## Cell division control protein 3 (CDC3), Saccharomyces cerevisiae

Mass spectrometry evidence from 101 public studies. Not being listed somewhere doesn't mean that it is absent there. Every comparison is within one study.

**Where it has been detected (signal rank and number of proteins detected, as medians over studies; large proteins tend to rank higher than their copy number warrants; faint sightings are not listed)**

meiotic cells: no. 550 of 2600 (1 study)
cultured cells: no. 610 of 2900 (88 studies, middle half 470 to 730)
colonies: no. 860 of 2500 (1 study)

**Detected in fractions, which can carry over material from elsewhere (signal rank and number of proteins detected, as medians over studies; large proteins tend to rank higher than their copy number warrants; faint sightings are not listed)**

cultured cells, crude membranes: no. 84 of 3500 (1 study)
cultured cells, vacuoles: no. 140 of 2000 (2 studies, 140 to 150)
cultured cells, 6,000 g pellet: no. 300 of 4000 (1 study)
cultured cells, 12,000 g pellet: no. 330 of 3600 (1 study)
cultured cells, 1,000 g pellet: no. 490 of 3900 (1 study)
cultured cells, 3,000 g pellet: no. 500 of 3900 (1 study)
cultured cells, chromatin: no. 530 of 4300 (2 studies, 470 to 590)
cultured cells, ER membranes, Rtn1 immunoisolation: no. 390 of 2300 (1 study)
cultured cells, nucleus: no. 560 of 3400 (2 studies, 520 to 590)
cultured cells, ER membranes, Elo3 immunoisolation: no. 440 of 2100 (1 study)
cultured cells, soluble fraction: no. 530 of 2700 (2 studies, 520 to 550)
cultured cells, 24,000 g pellet: no. 640 of 3400 (1 study)
cultured cells, insoluble fraction: no. 600 of 3000 (2 studies, 600 to 610)
cultured cells, 78,000 g pellet: no. 600 of 2800 (1 study)
cultured cells, mitochondria: no. 660 of 3000 (3 studies, 170 to 820)
cultured cells, carbonate-washed membranes: no. 680 of 2900 (1 study)

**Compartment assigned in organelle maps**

plasma membrane: yeast cells

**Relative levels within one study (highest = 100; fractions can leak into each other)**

fractions of cultured cells: crude membranes 100, whole 49, carbonate-washed membranes 25, ER membranes, Rtn1 immunoisolation 20
fractions of cultured cells: 30 kDa filter retentate 100, 100 kDa filter retentate 61, 50 kDa filter retentate 40
fractions of cultured cells: 6,000 g pellet 100, 12,000 g pellet 74, 3,000 g pellet 70, 1,000 g pellet 66, down to cytosol 16

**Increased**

nitrogen limitation (C/N 30) vs carbon limitation [Saccharomyces cerevisiae chemostat cultures at dilution rate 0.2 per hour]: 1.4× (n=2)
nitrogen limitation (C/N 50) vs carbon limitation [Saccharomyces cerevisiae chemostat cultures at dilution rate 0.2 per hour]: 1.5× (n=2)
10 h vs 0 h in sporulation medium [diploid SK1 budding yeast cells]: 3× (n=3)
37 °C vs 23 °C in wild type [mitochondria isolated from Saccharomyces cerevisiae YPH499 cells]: 1.5× (n=4)

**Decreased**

ndt80 deletion vs wild type, both at 10 h in sporulation medium [diploid SK1 budding yeast cells]: 2.7× (n=3)

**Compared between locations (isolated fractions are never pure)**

pellet vs supernatant fraction, unstressed [high-speed sedimentation fractions of cross-linked lysate of Saccharomyces cerevisiae cells expressing Myc-tagged Tpk3]: 2.2× higher (n=3)
Elo3-isolated ER membranes vs whole cell lysate [Saccharomyces cerevisiae cells expressing Elo3 bait grown in SCD complete medium]: 1.3× lower (n=3)

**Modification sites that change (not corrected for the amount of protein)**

S2 phosphorylation (P32457): 8 days of starvation vs exponential growth, both untreated [Saccharomyces cerevisiae cells grown in SD medium]: 2.5× lower (n=3)
S41 phosphorylation (P32457): starvation vs exponential growth [Saccharomyces cerevisiae BY4741 cells]: 5.3× lower (n=2)
S503 phosphorylation (P32457): 8 days of starvation vs exponential growth, both untreated [Saccharomyces cerevisiae cells grown in SD medium]: 3.5× lower (n=3)
S503 phosphorylation (P32457): heat shock vs exponential growth, both untreated [Saccharomyces cerevisiae cells grown in SD medium]: 5.7× lower (n=3)
S509 phosphorylation (P32457): starvation vs exponential growth [Saccharomyces cerevisiae BY4741 cells]: 5× lower (n=2)
S9 phosphorylation (P32457): 8 days of starvation vs exponential growth, both untreated [Saccharomyces cerevisiae cells grown in SD medium]: 8.7× lower (n=3)
S9 phosphorylation (P32457): starvation vs exponential growth [Saccharomyces cerevisiae BY4741 cells]: 2.5× lower (n=2)
T44 phosphorylation (P32457): starvation vs exponential growth [Saccharomyces cerevisiae BY4741 cells]: 2.4× lower (n=2)
T47 phosphorylation (P32457): starvation vs exponential growth [Saccharomyces cerevisiae BY4741 cells]: 4× lower (n=2)